## Dmap1, DNA methyltransferase 1-associated protein 1, Rattus norvegicus

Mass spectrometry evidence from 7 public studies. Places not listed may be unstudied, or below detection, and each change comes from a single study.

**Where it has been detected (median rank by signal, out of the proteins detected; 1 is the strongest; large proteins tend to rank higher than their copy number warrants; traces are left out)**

* R28 cells	rank 870 of 4200 (1 study)
* INS-1E cells	rank 3200 of 10000 (1 study)
* neurointermediate lobe of pituitary	rank 3000 of 7400 (2 studies, 2400 to 3700)
* heart primordium	rank 3700 of 7200 (1 study)
* primitive heart tube	rank 4100 of 7100 (1 study)
* heart	rank 4500 of 6700 (1 study)

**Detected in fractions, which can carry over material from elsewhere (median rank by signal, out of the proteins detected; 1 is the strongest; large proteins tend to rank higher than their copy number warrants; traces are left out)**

* INS-1E cells, membranes	rank 1500 of 9300 (1 study)
* INS-1E cells, nucleus	rank 2400 of 9300 (1 study)

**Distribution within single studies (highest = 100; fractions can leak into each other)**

* fractions of INS-1E cells: membranes 100, nucleus 54, whole 36, cytoplasm 6

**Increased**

* bile acid diet (1% w/w, 10 days) vs control diet, in colonic epithelial cells isolated from male Wistar Munich rats: 1.3-fold (n=5)

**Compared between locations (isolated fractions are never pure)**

* cytoplasm vs total lysate, in Rattus norvegicus INS-1E cells: 8-fold lower (n=3)
* membrane fraction vs total lysate, in Rattus norvegicus INS-1E cells: 2.2-fold higher (n=3)